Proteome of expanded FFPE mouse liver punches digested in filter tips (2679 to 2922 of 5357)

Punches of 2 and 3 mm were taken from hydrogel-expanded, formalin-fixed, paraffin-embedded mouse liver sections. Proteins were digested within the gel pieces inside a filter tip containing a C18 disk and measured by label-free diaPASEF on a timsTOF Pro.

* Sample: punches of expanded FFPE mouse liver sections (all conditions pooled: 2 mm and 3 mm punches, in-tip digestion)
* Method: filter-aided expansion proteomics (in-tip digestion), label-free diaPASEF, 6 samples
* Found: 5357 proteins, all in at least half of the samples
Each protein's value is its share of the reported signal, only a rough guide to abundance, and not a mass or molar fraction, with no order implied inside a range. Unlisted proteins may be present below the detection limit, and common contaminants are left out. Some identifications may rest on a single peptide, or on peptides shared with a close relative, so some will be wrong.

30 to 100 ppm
gene_name	name
Acmsd	2-amino-3-carboxymuconate-6-semialdehyde decarboxylase
Acot11	Acyl-coenzyme A thioesterase 11
Acp2	Lysosomal acid phosphatase
Ada	Adenosine deaminase
Add1	Alpha-adducin
Adipor2	Adiponectin receptor protein 2
Agfg2	Arf-GAP domain and FG repeat-containing protein 2
Ago1	Protein argonaute-1
Aifm2	Ferroptosis suppressor protein 1
Anapc4	Anaphase-promoting complex subunit 4
Apoa5	Apolipoprotein A-V
Aqr	RNA helicase aquarius
Arap1	Arf-GAP with Rho-GAP domain, ANK repeat and PH domain-containing protein 1
Arhgef1	Rho guanine nucleotide exchange factor 1
Armc10	Armadillo repeat-containing protein 10
Atad1	Outer mitochondrial transmembrane helix translocase
Atp6v1c1	V-type proton ATPase subunit C 1
Atp6v1g1	V-type proton ATPase subunit G 1
Babam2	BRISC and BRCA1-A complex member 2
Bax	Apoptosis regulator BAX
Bco1	Beta,beta-carotene 15,15'-dioxygenase
Bet1	BET1 homolog
Bid	BH3-interacting domain death agonist
Bin1	Myc box-dependent-interacting protein 1
Bop1	Ribosome biogenesis protein BOP1
Brd3	Bromodomain-containing protein 3
Brox	BRO1 domain-containing protein BROX
C1qbp	Complement component 1 Q subcomponent-binding protein, mitochondrial
Ca8	Carbonic anhydrase-related protein
Cacybp	Calcyclin-binding protein
Casp7	Caspase-7
Ccdc87	Coiled-coil domain-containing protein 87
Ccs	Copper chaperone for superoxide dismutase
Cdh1	Cadherin-1
Cdk5	Cyclin-dependent kinase 5
Cdk6	Cyclin-dependent kinase 6
Chuk	Inhibitor of nuclear factor kappa-B kinase subunit alpha
Clcc1	Chloride channel CLIC-like protein 1
Cnp	2',3'-cyclic-nucleotide 3'-phosphodiesterase
Coa6	Cytochrome c oxidase assembly factor 6 homolog
Coq8b	Atypical kinase COQ8B, mitochondrial
Crk	Adapter molecule crk
Csnk1d	Casein kinase I isoform delta
Csnk2b	Casein kinase II subunit beta
Cstf1	Cleavage stimulation factor subunit 1
Ctsh	Pro-cathepsin H
Cyb5d2	Neuferricin
Cyp2u1	Cytochrome P450 2U1
Cyp39a1	24-hydroxycholesterol 7-alpha-hydroxylase
Ddx42	ATP-dependent RNA helicase DDX42
Dnajc2	DnaJ homolog subfamily C member 2
Dpp9	Dipeptidyl peptidase 9
Dsc2	Desmocollin-2
Elovl6	Very long chain fatty acid elongase 6
Elp2	Elongator complex protein 2
Emsy	BRCA2-interacting transcriptional repressor EMSY
Eny2	Transcription and mRNA export factor ENY2
Eps15	Epidermal growth factor receptor substrate 15
Erh	Enhancer of rudimentary homolog
Erlec1	Endoplasmic reticulum lectin 1
Ermp1	Endoplasmic reticulum metallopeptidase 1
Etfrf1	Electron transfer flavoprotein regulatory factor 1
Exoc1	Exocyst complex component 1
Exosc2	Exosome complex component RRP4
Exosc4	Exosome complex component RRP41
F9	Coagulation factor IX
Fam114a2	Protein FAM114A2
Farp2	FERM, ARHGEF and pleckstrin domain-containing protein 2
Fdft1	Squalene synthase
Foxred1	FAD-dependent oxidoreductase domain-containing protein 1
Fus	RNA-binding protein FUS
Fxr1	RNA-binding protein FXR1
Gar1	H/ACA ribonucleoprotein complex subunit 1
Gatc	Glutamyl-tRNA(Gln) amidotransferase subunit C, mitochondrial
Ggt5	Glutathione hydrolase 5 proenzyme
Gltpd2	Glycolipid transfer protein domain-containing protein 2
Gmpr2	GMP reductase 2
Gnl1	Guanine nucleotide-binding protein-like 1
Golga7	Golgin subfamily A member 7
Grb14	Growth factor receptor-bound protein 14
Gripap1	GRIP1-associated protein 1
Grm7	Metabotropic glutamate receptor 7
H2ac21	Histone H2A type 2-B
Hic2	Hypermethylated in cancer 2 protein
Hs1bp3	HCLS1-binding protein 3
Hspb8	Heat shock protein beta-8
Igbp1	Immunoglobulin-binding protein 1
Igf2r	Cation-independent mannose-6-phosphate receptor
Inf2	Inverted formin-2
Iqgap1	Ras GTPase-activating-like protein IQGAP1
Isyna1	Inositol-3-phosphate synthase 1
Itpr1	Inositol 1,4,5-trisphosphate-gated calcium channel ITPR1
Jak1	Tyrosine-protein kinase JAK1
Kctd12	BTB/POZ domain-containing protein KCTD12
Kdm1a	Lysine-specific histone demethylase 1A
Kif13a	Kinesin-like protein KIF13A
Kif21a	Kinesin-like protein KIF21A
Kpna2	Importin subunit alpha-1
Kpna6	Importin subunit alpha-7
Lias	Lipoyl synthase, mitochondrial
Lrrc8a	Volume-regulated anion channel subunit LRRC8A
Maip1	m-AAA protease-interacting protein 1, mitochondrial
Mal2	Protein MAL2
Maoa	Amine oxidase [flavin-containing] A
Map2k3	Dual specificity mitogen-activated protein kinase kinase 3
Mapkapk2	MAP kinase-activated protein kinase 2
Mbl2	Mannose-binding protein C
Mgat1	Alpha-1,3-mannosyl-glycoprotein 2-beta-N-acetylglucosaminyltransferase
Miga2	Mitoguardin 2
Mrpl20	Large ribosomal subunit protein bL20m
Mrpl28	Large ribosomal subunit protein bL28m
Mrpl54	Large ribosomal subunit protein mL54
Mrps17	Small ribosomal subunit protein uS17m
Mrps24	Small ribosomal subunit protein uS3m
Mtg1	Mitochondrial ribosome-associated GTPase 1
Mtr	Methionine synthase
Mtrex	Exosome RNA helicase MTR4
Mycbp	c-Myc-binding protein
Myef2	Myelin expression factor 2
Myorg	Myogenesis-regulating glycosidase
Nck1	SH2/SH3 adapter protein Nck1
Ndufa1	NADH dehydrogenase [ubiquinone] 1 alpha subcomplex subunit 1
Nek7	Serine/threonine-protein kinase Nek7
Nemf	Ribosome quality control complex subunit NEMF
Nfib	Nuclear factor 1 B-type
Ngly1	Peptide-N(4)-(N-acetyl-beta-glucosaminyl)asparagine amidase
Nqo1	NAD(P)H dehydrogenase [quinone] 1
Nup160	Nuclear pore complex protein Nup160
Osbpl8	Oxysterol-binding protein-related protein 8
Ostc	Oligosaccharyltransferase complex subunit OSTC
Oxnad1	Oxidoreductase NAD-binding domain-containing protein 1
Pak4	Serine/threonine-protein kinase PAK 4
Pald1	Paladin
Pcmtd1	Protein-L-isoaspartate O-methyltransferase domain-containing protein 1
Pdcd10	Programmed cell death protein 10
Pde3b	cGMP-inhibited 3',5'-cyclic phosphodiesterase 3B
Pelo	Protein pelota homolog
Phpt1	14 kDa phosphohistidine phosphatase
Pik3ap1	Phosphoinositide 3-kinase adapter protein 1
Plekhg3	Pleckstrin homology domain-containing family G member 3
Pls1	Plastin-1
Pml	Protein PML
Pnkd	Probable thioesterase PNKD
Pnpla6	Patatin-like phospholipase domain-containing protein 6
Ppp6r1	Serine/threonine-protein phosphatase 6 regulatory subunit 1
Prcp	Lysosomal Pro-X carboxypeptidase
Prmt1	Protein arginine N-methyltransferase 1
Proc	Vitamin K-dependent protein C
Pspc1	Paraspeckle component 1
Ptrh2	Peptidyl-tRNA hydrolase 2, mitochondrial
Puf60	Poly(U)-binding-splicing factor PUF60
Pus1	Pseudouridylate synthase 1 homolog
Pym1	Partner of Y14 and mago
Qsox1	Sulfhydryl oxidase 1
Rab12	Ras-related protein Rab-12
Rab4a	Ras-related protein Rab-4A
Rdh10	Retinol dehydrogenase 10
Rin3	Ras and Rab interactor 3
Rnf14	E3 ubiquitin-protein ligase RNF14
Rps6ka1	Ribosomal protein S6 kinase alpha-1
Rptor	Regulatory-associated protein of mTOR
Rraga	Ras-related GTP-binding protein A
Rxra	Retinoic acid receptor RXR-alpha
Safb	Scaffold attachment factor B1
Safb2	Scaffold attachment factor B2
Samd4a	Protein Smaug homolog 1
Scfd2	Sec1 family domain-containing protein 2
Scyl2	SCY1-like protein 2
Sdsl	Serine dehydratase-like
Serpina3n	Serine protease inhibitor A3N
Serpinf1	Pigment epithelium-derived factor
Serpinh1	Serpin H1
Sf3b5	Splicing factor 3B subunit 5
Sh3glb1	Endophilin-B1
Sirt4	NAD-dependent protein lipoamidase sirtuin-4, mitochondrial
Slc25a32	Solute carrier family 25 member 32
Slc33a1	Acetyl-coenzyme A transporter 1
Slc35b1	Solute carrier family 35 member B1
Slc35d1	Nucleotide sugar transporter SLC35D1
Slc47a1	Multidrug and toxin extrusion protein 1
Slc4a4	Electrogenic sodium bicarbonate cotransporter 1
Slk	STE20-like serine/threonine-protein kinase
Smpd2	Sphingomyelin phosphodiesterase 2
Smu1	WD40 repeat-containing protein SMU1
Snrpa1	U2 small nuclear ribonucleoprotein A'
Snw1	SNW domain-containing protein 1
Spart	Spartin
Spcs1	Signal peptidase complex subunit 1
Sra1	Steroid receptor RNA activator 1
Srp14	Signal recognition particle 14 kDa protein
Srsf10	Serine/arginine-rich splicing factor 10
Srsf5	Serine/arginine-rich splicing factor 5
Strn	Striatin
Stx7	Syntaxin-7
Stx8	Syntaxin-8
Sub1	Activated RNA polymerase II transcriptional coactivator p15
Sympk	Symplekin
Tbc1d24	TBC1 domain family member 24
Tcerg1	Transcription elongation regulator 1
Tefm	Transcription elongation factor, mitochondrial
Them4	Acyl-coenzyme A thioesterase THEM4
Thoc2	THO complex subunit 2
Timm13	Mitochondrial import inner membrane translocase subunit Tim13
Timm17b	Mitochondrial import inner membrane translocase subunit Tim17-B
Timm8b	Mitochondrial import inner membrane translocase subunit Tim8 B
Tln2	Talin-2
Tmlhe	Trimethyllysine dioxygenase, mitochondrial
Tmprss6	Transmembrane protease serine 6
Tom1	Target of Myb1 membrane trafficking protein
Top2b	DNA topoisomerase 2-beta
Tor1a	Torsin-1A
Tor1aip1	Torsin-1A-interacting protein 1
Trappc11	Trafficking protein particle complex subunit 11
Trip12	E3 ubiquitin-protein ligase TRIP12
Trmu	Mitochondrial tRNA-specific 2-thiouridylase 1
Tsfm	Elongation factor Ts, mitochondrial
Tsnax	Translin-associated protein X
Tubb1	Tubulin beta-1 chain
Tubg1	Tubulin gamma-1 chain
Txndc17	Thioredoxin domain-containing protein 17
Uba3	NEDD8-activating enzyme E1 catalytic subunit
Ubac2	Ubiquitin-associated domain-containing protein 2
Ube2o	(E3-independent) E2 ubiquitin-conjugating enzyme UBE2O
Ube2r2	Ubiquitin-conjugating enzyme E2 R2
Ube4b	Ubiquitin conjugation factor E4 B
Ubr1	E3 ubiquitin-protein ligase UBR1
Ubtf	Nucleolar transcription factor 1
Unc45a	Protein unc-45 homolog A
Uqcc2	Ubiquinol-cytochrome c reductase complex assembly factor 2
Usp39	Ubiquitin carboxyl-terminal hydrolase 39
Utp18	U3 small nucleolar RNA-associated protein 18 homolog
Vcpip1	Deubiquitinating protein VCPIP1
Vnn1	Pantetheinase
Vps16	Vacuolar protein sorting-associated protein 16 homolog
Vps36	Vacuolar protein-sorting-associated protein 36
Vrk3	Serine/threonine-protein kinase VRK3
Wdr11	WD repeat-containing protein 11
Wdr82	WD repeat-containing protein 82
Xpot	Exportin-T
Xrcc5	X-ray repair cross-complementing protein 5
Xrn2	5'-3' exoribonuclease 2
Yes1	Tyrosine-protein kinase Yes
Yme1l1	ATP-dependent zinc metalloprotease YME1L1
Zng1	Zinc-regulated GTPase metalloprotein activator 1